**NCU04930 (Carboxylesterase type B domain-containing protein) in Neurospora crassa**

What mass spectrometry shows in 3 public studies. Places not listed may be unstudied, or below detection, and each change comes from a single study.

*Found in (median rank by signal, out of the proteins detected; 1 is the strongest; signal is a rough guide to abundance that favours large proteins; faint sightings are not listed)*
* mycelium — no. 460 of 3600 (1 study)
* conidia — no. 820 of 3600 (1 study)
* cultured cells — no. 930 of 3200 (2 studies, 510 to 1300)